Title: Gm4788 (Predicted gene 4788), Mus musculus [E9Q8B5]

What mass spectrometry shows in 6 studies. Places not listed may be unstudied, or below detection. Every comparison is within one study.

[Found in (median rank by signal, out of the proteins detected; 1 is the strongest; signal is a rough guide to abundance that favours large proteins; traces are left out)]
synovial fluid	rank 83 of 2000 (1 study)
blood plasma (Mus musculus with Candida albicans)	rank 260 of 450 (1 study)
right atrium	rank 2300 of 5500 (1 study)
left atrium	rank 2400 of 5500 (1 study)
right ventricle	rank 2800 of 5100 (1 study)
aorta	rank 2900 of 4800 (1 study)

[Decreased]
high-fat diet vs chow diet, both without exercise — blood plasma of male C57BL/6J mice — 1.7-fold (n=11)
Lrrc58 siRNA B vs scramble siRNA — primary hepatocytes isolated from mouse liver, cultured — 1.3-fold (n=5)